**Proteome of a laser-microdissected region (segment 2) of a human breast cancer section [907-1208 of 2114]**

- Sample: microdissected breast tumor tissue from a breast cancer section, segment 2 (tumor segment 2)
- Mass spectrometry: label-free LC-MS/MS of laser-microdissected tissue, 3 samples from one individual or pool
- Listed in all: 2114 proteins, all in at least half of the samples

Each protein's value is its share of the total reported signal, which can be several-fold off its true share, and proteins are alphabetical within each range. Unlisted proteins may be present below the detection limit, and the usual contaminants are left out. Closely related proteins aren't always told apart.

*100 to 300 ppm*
Gene,Protein name
ABCF1,ATP-binding cassette sub-family F member 1
ABHD14B,Putative protein-lysine deacylase ABHD14B
ACAA1,"3-ketoacyl-CoA thiolase, peroxisomal"
ACBD3,Golgi resident protein GCP60
ACOT1/ACOT2,Acyl-coenzyme A thioesterase 1
AIMP1,Aminoacyl tRNA synthase complex-interacting multifunctional protein 1
ANP32B,Acidic leucine-rich nuclear phosphoprotein 32 family member B
API5,Apoptosis inhibitor 5
ARHGDIB,Rho GDP-dissociation inhibitor 2
ARPC5,Actin-related protein 2/3 complex subunit 5
ATL3,Atlastin-3
ATOX1,Copper transport protein ATOX1
ATP5F1D,"ATP synthase F(1) complex subunit delta, mitochondrial"
BANF1,Barrier-to-autointegration factor
BST2,Bone marrow stromal antigen 2
C1QC,Complement C1q subcomponent subunit C
CBR1,Carbonyl reductase [NADPH] 1
CLINT1,Clathrin interactor 1
CMBL,Carboxymethylenebutenolidase homolog
COTL1,Coactosin-like protein
COX5B,"Cytochrome c oxidase subunit 5B, mitochondrial"
CPT1A,"Carnitine O-palmitoyltransferase 1, liver isoform"
CRYZ,Quinone oxidoreductase
CTTN,Src substrate cortactin
CYC1,"Cytochrome c1, heme protein, mitochondrial"
DAZAP1,DAZ-associated protein 1
DCXR,L-xylulose reductase
DDAH2,Putative hydrolase DDAH2
DDX6,Probable ATP-dependent RNA helicase DDX6
DHRS7,Dehydrogenase/reductase SDR family member 7
DKC1,H/ACA ribonucleoprotein complex subunit DKC1
DNAJA1,DnaJ homolog subfamily A member 1
DPP7,Dipeptidyl peptidase 2
EHD1,EH domain-containing protein 1
EIF3D,Eukaryotic translation initiation factor 3 subunit D
EIF3G,Eukaryotic translation initiation factor 3 subunit G
EIF3I,Eukaryotic translation initiation factor 3 subunit I
EIF4E,Eukaryotic translation initiation factor 4E
EIF4H,Eukaryotic translation initiation factor 4H
EMD,Emerin
ERLIN2,Erlin-2
ESD,S-formylglutathione hydrolase
ESYT1,Extended synaptotagmin-1
EWSR1,RNA-binding protein EWS
FAF2,FAS-associated factor 2
FAM98B,Protein FAM98B
FMOD,Fibromodulin
FSCN1,Fascin
GARS1,Glycine--tRNA ligase
GDAP1,Ganglioside-induced differentiation-associated protein 1
GORASP2,Golgi reassembly-stacking protein 2
GOT1,"Aspartate aminotransferase, cytoplasmic"
HEBP2,Heme-binding protein 2
HLA-DRB1,"HLA class II histocompatibility antigen, DRB1 beta chain"
HYOU1,Hypoxia up-regulated protein 1
IDH3A,"Isocitrate dehydrogenase [NAD] subunit alpha, mitochondrial"
IFI30,Gamma-interferon-inducible lysosomal thiol reductase
IFI44,Interferon-induced protein 44
KARS1,Lysine--tRNA ligase
LONP1,"Lon protease homolog, mitochondrial"
LPP,Lipoma-preferred partner
MAGED2,Melanoma-associated antigen D2
MAPRE1,Microtubule-associated protein RP/EB family member 1
MAVS,Mitochondrial antiviral-signaling protein
MGST3,"Glutathione S-transferase 3, mitochondrial"
MLEC,Malectin
MTDH,Protein LYRIC
MTPN,Myotrophin
MYADM,Myeloid-associated differentiation marker
NDRG1,Protein NDRG1
NDUFS2,"NADH dehydrogenase [ubiquinone] iron-sulfur protein 2, mitochondrial"
OAS1,2'-5'-oligoadenylate synthase 1
OSBP,Oxysterol-binding protein 1
PDHB,"Pyruvate dehydrogenase E1 component subunit beta, mitochondrial"
PDLIM1,PDZ and LIM domain protein 1
PDLIM5,PDZ and LIM domain protein 5
PEX11B,Peroxisomal membrane protein 11B
PFKP,"ATP-dependent 6-phosphofructokinase, platelet type"
PFN2,Profilin-2
PGRMC1,Membrane-associated progesterone receptor component 1
PHPT1,14 kDa phosphohistidine phosphatase
PLG,Plasminogen
PLSCR1,Phospholipid scramblase 1
PNP,Purine nucleoside phosphorylase
PPA2,"Inorganic pyrophosphatase 2, mitochondrial"
PSMD5,26S proteasome non-ATPase regulatory subunit 5
RAB10,Ras-related protein Rab-10
RBBP7,Histone-binding protein RBBP7
RMDN1,Regulator of microtubule dynamics protein 1
RPL35,Large ribosomal subunit protein uL29
RPS21,Small ribosomal subunit protein eS21
RPS25,Small ribosomal subunit protein eS25
SAFB,Scaffold attachment factor B1
SCFD1,Sec1 family domain-containing protein 1
SEC23IP,SEC23-interacting protein
SEPTIN11,Septin-11
SGPL1,Sphingosine-1-phosphate lyase 1
SH3GLB2,Endophilin-B2
SNRPD3,Small nuclear ribonucleoprotein Sm D3
SNRPE,Small nuclear ribonucleoprotein E
SNX5,Sorting nexin-5
STAT3,Signal transducer and activator of transcription 3
SUCLG1,"Succinate--CoA ligase [ADP/GDP-forming] subunit alpha, mitochondrial"
SYAP1,Synapse-associated protein 1
TSTD1,Thiosulfate:glutathione sulfurtransferase
TWF1,Twinfilin-1
U2AF2,Splicing factor U2AF 65 kDa subunit
UBQLN1,Ubiquilin-1
UFL1,E3 UFM1-protein ligase 1
UPF1,Regulator of nonsense transcripts 1
VAPA,Vesicle-associated membrane protein-associated protein A

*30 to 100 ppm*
Gene,Protein name
ABHD11,sn-1-specific diacylglycerol lipase ABHD11
ACADM,"Medium-chain specific acyl-CoA dehydrogenase, mitochondrial"
ACOX1,Peroxisomal acyl-coenzyme A oxidase 1
ACSL3,Fatty acid CoA ligase Acsl3
ACSS1,"Acetyl-coenzyme A synthetase 2-like, mitochondrial"
AIFM1,"Apoptosis-inducing factor 1, mitochondrial"
AK3,"GTP:AMP phosphotransferase AK3, mitochondrial"
AK4,"Adenylate kinase 4, mitochondrial"
AKR1B1,Aldo-keto reductase family 1 member B1
ALDH16A1,Aldehyde dehydrogenase family 16 member A1
ALDH18A1,Delta-1-pyrroline-5-carboxylate synthase
ALDH1B1,"Aldehyde dehydrogenase X, mitochondrial"
ALDH6A1,"Methylmalonate-semialdehyde/malonate-semialdehyde dehydrogenase [acylating], mitochondrial"
AMBP,Protein AMBP
AP2A2,AP-2 complex subunit alpha-2
AP2B1,AP-2 complex subunit beta
APCS,Serum amyloid P-component
APOC3,Apolipoprotein C-III
APOL2,Apolipoprotein L2
ARF4,ADP-ribosylation factor 4
ARL6IP5,PRA1 family protein 3
ARL8A,ADP-ribosylation factor-like protein 8A
ATP5MF,"ATP synthase F(0) complex subunit f, mitochondrial"
BCLAF1,Bcl-2-associated transcription factor 1
BROX,BRO1 domain-containing protein BROX
BZW1,eIF5-mimic protein 2
C1QB,Complement C1q subcomponent subunit B
CA2,Carbonic anhydrase 2
CAMK2D,Calcium/calmodulin-dependent protein kinase type II subunit delta
CCDC47,PAT complex subunit CCDC47
CD9,CD9 antigen
CDH1,Cadherin-1
CERS2,Ceramide synthase 2
CHMP4B,Charged multivesicular body protein 4b
CIB1,Calcium and integrin-binding protein 1
CLTA,Clathrin light chain A
CLTB,Clathrin light chain B
CMPK1,UMP-CMP kinase
CNN2,Calponin-2
CORO1B,Coronin-1B
CORO1C,Coronin-1C
CSNK2A1/CSNK2A3,Casein kinase II subunit alpha
CTPS2,CTP synthase 2
DBNL,Drebrin-like protein
DEK,Protein DEK
DHRS4,Dehydrogenase/reductase SDR family member 4
DNM1L,Dynamin-1-like protein
DYNC1I2,Cytoplasmic dynein 1 intermediate chain 2
DYNC1LI1,Cytoplasmic dynein 1 light intermediate chain 1
ECI2,Enoyl-CoA delta isomerase 2
ECM1,Extracellular matrix protein 1
EIF1/EIF1B,Eukaryotic translation initiation factor 1
EIF1AX/EIF1AY,"Eukaryotic translation initiation factor 1A, X-chromosomal"
EIF3L,Eukaryotic translation initiation factor 3 subunit L
EIF3M,Eukaryotic translation initiation factor 3 subunit M
F2,Prothrombin
FAH,Fumarylacetoacetase
FAM114A1,Protein NOXP20
FDPS,Farnesyl pyrophosphate synthase
FERMT3,Fermitin family homolog 3
FKBP1A,Peptidyl-prolyl cis-trans isomerase FKBP1A
FLII,Protein flightless-1 homolog
FLOT1,Flotillin-1
FTH1,Ferritin heavy chain
FTL,Ferritin light chain
GET3,ATPase GET3
GJA1,Gap junction alpha-1 protein
GLRX,Glutaredoxin-1
GNB1,Guanine nucleotide-binding protein G(I)/G(S)/G(T) subunit beta-1
GOLM1,Golgi membrane protein 1
GPHN,Gephyrin
GPX4,Phospholipid hydroperoxide glutathione peroxidase GPX4
GRB2,Growth factor receptor-bound protein 2
GSS,Glutathione synthetase
GYG1,Glycogenin-1
HDAC2,Histone deacetylase 2
HGS,Hepatocyte growth factor-regulated tyrosine kinase substrate
HIBADH,"3-hydroxyisobutyrate dehydrogenase, mitochondrial"
HRG,Histidine-rich glycoprotein
HSD17B12,Very-long-chain 3-oxoacyl-CoA reductase
HSPH1,Heat shock protein 105 kDa
HUWE1,E3 ubiquitin-protein ligase HUWE1
IDH3B,"Isocitrate dehydrogenase [NAD] subunit beta, mitochondrial"
ILK,Scaffold protein ILK
INPP4B,Inositol polyphosphate 4-phosphatase type II
ITIH4,Inter-alpha-trypsin inhibitor heavy chain H4
JCHAIN,Immunoglobulin J chain
KHDRBS1,"KH domain-containing, RNA-binding, signal transduction-associated protein 1"
KLC1,Kinesin light chain 1
LACTB,"Serine beta-lactamase-like protein LACTB, mitochondrial"
LANCL1,Glutathione S-transferase LANCL1
LGALS7,Galectin-7
LRRFIP1,Leucine-rich repeat flightless-interacting protein 1
LTF,Lactotransferrin
LYPLA1,Acyl-protein thioesterase 1
MAPK3,Mitogen-activated protein kinase 3
MARS1,"Methionine--tRNA ligase, cytoplasmic"
MAT2B,Methionine adenosyltransferase 2 subunit beta
MBOAT7,Membrane-bound acylglycerophosphatidylinositol O-acyltransferase MBOAT7
MLPH,Melanophilin
MTCH2,Mitochondrial carrier homolog 2
MX2,Interferon-induced GTP-binding protein Mx2
MYG1,MYG1 exonuclease
NDUFA10,"NADH dehydrogenase [ubiquinone] 1 alpha subcomplex subunit 10, mitochondrial"
NDUFA13,NADH dehydrogenase [ubiquinone] 1 alpha subcomplex subunit 13
NDUFA4,Cytochrome c oxidase subunit NDUFA4
NDUFA9,"NADH dehydrogenase [ubiquinone] 1 alpha subcomplex subunit 9, mitochondrial"
NDUFAB1,"Acyl carrier protein, mitochondrial"
NDUFS3,"NADH dehydrogenase [ubiquinone] iron-sulfur protein 3, mitochondrial"
NIPSNAP1,Protein NipSnap homolog 1
NSUN2,RNA cytosine C(5)-methyltransferase NSUN2
NUCKS1,Nuclear ubiquitous casein and cyclin-dependent kinase substrate 1
OAT,"Ornithine aminotransferase, mitochondrial"
OLFML3,Olfactomedin-like protein 3
ORM1,Alpha-1-acid glycoprotein 1
PAFAH1B1,Platelet-activating factor acetylhydrolase IB subunit beta
PAFAH1B3,Platelet-activating factor acetylhydrolase IB subunit alpha1
PARP9,Protein mono-ADP-ribosyltransferase PARP9
PCBD1,Pterin-4-alpha-carbinolamine dehydratase
PDCD6,Programmed cell death protein 6
PDHA1,"Pyruvate dehydrogenase E1 component subunit alpha, somatic form, mitochondrial"
PFDN2,Prefoldin subunit 2
PKP3,Plakophilin-3
PPCS,Phosphopantothenate--cysteine ligase
PPM1A,Protein phosphatase 1A
PPP1CA/PPP1CC,Serine/threonine-protein phosphatase PP1-alpha catalytic subunit
PPP1R7,Protein phosphatase 1 regulatory subunit 7
PRKAR1A,cAMP-dependent protein kinase type I-alpha regulatory subunit
PRKCD,Protein kinase C delta type
PRKRA,Interferon-inducible double-stranded RNA-dependent protein kinase activator A
PRPS1,Ribose-phosphate pyrophosphokinase 1
PRRC1,Protein PRRC1
PSMB2,Proteasome subunit beta type-2
PSMD14,26S proteasome non-ATPase regulatory subunit 14
PURA,Transcriptional activator protein Pur-alpha
PYCARD,Apoptosis-associated speck-like protein containing a CARD
RBM39,RNA-binding protein 39
RECQL,ATP-dependent DNA helicase Q1
RHOA,Transforming protein RhoA
RMDN3,Regulator of microtubule dynamics protein 3
RNPS1,RNA-binding protein with serine-rich domain 1
RPL24,Large ribosomal subunit protein eL24
RPL29,Large ribosomal subunit protein eL29
RPL37A,Large ribosomal subunit protein eL43
RPS15,Small ribosomal subunit protein uS19
RPS23,Small ribosomal subunit protein uS12
RTRAF,"RNA transcription, translation and transport factor protein"
SAR1A,Small COPII coat GTPase SAR1A
SARNP,SAP domain-containing ribonucleoprotein
SEC23A,Protein transport protein Sec23A
SFXN3,Sideroflexin-3
SH3BGRL3,SH3 domain-binding glutamic acid-rich-like protein 3
SHTN1,Shootin-1
SMARCA5,SWI/SNF-related matrix-associated actin-dependent regulator of chromatin subfamily A member 5
SNRPB/SNRPN,Small nuclear ribonucleoprotein-associated proteins B and B'
SRP54,Signal recognition particle subunit SRP54
SRRM2,Serine/arginine repetitive matrix protein 2
SRRT,Serrate RNA effector molecule homolog
SRSF9,Serine/arginine-rich splicing factor 9
SSH3,Protein phosphatase Slingshot homolog 3
SSR1,Translocon-associated protein subunit alpha
SSRP1,FACT complex subunit SSRP1
STAT2,Signal transducer and activator of transcription 2
STOML2,"Stomatin-like protein 2, mitochondrial"
TAP1,Antigen peptide transporter 1
TAP2,Antigen peptide transporter 2
TBCA,Tubulin-specific chaperone A
TBL2,Transducin beta-like protein 2
TFG,Protein TFG
TFRC,Transferrin receptor protein 1
TM9SF3,Transmembrane 9 superfamily member 3
TMEM43,Transmembrane protein 43
TNKS1BP1,182 kDa tankyrase-1-binding protein
TOR1B,Torsin-1B
TSN,Translin
TUBB6,Tubulin beta-6 chain
TUBB8,Tubulin beta-8 chain
TXNL1,Thioredoxin-like protein 1
UBA2,SUMO-activating enzyme subunit 2
UBA6,Ubiquitin-like modifier-activating enzyme 6
UBAP2L,Ubiquitin-associated protein 2-like
UBE2D3/UBE2D2,Ubiquitin-conjugating enzyme E2 D3
UGGT1,UDP-glucose:glycoprotein glucosyltransferase 1
UNC45A,Protein unc-45 homolog A
UQCRFS1/UQCRFS1P1,"Cytochrome b-c1 complex subunit Rieske, mitochondrial"
USP7,Ubiquitin carboxyl-terminal hydrolase 7
USP9X,Ubiquitin carboxyl-terminal hydrolase 9X
VPS26A,Vacuolar protein sorting-associated protein 26A
YARS1,"Tyrosine--tRNA ligase, cytoplasmic"
YBX3,Y-box-binding protein 3
ZYX,Zyxin